== Gallus gallus ILKAP PPM-type phosphatase domain-containing protein [E1BYA9] ==

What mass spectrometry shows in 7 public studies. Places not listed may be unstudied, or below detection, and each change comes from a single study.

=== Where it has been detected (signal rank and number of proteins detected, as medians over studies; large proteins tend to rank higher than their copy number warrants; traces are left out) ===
midbrain [rank 840 of 5800 (1 study)]
bursa of Fabricius (Gallus gallus with Reticuloendotheliosis virus) [rank 1500 of 5600 (1 study)]
chondrogenic micromass culture [rank 1700 of 5900 (1 study)]
DT40 cells [rank 2000 of 5100 (2 studies, 1300 to 2800)]
brain [rank 3200 of 6300 (1 study)]

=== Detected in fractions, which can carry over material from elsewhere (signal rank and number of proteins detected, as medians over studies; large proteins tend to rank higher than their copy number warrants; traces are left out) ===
DT40 cells, chromatin [rank 920 of 4200 (1 study)]

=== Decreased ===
day 15 vs day 1 of chondrogenic culture — chondrogenic micromass cultures from chicken embryonic limb bud chondroprogenitor cells — 1.8x (n=3)

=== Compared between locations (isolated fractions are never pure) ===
migrasomes (collagen) vs cell body — Gallus gallus embryo cells — 1.5x lower (n=3)
migrasomes (trypsin) vs cell body — Gallus gallus embryo cells — 1.4x lower (n=2)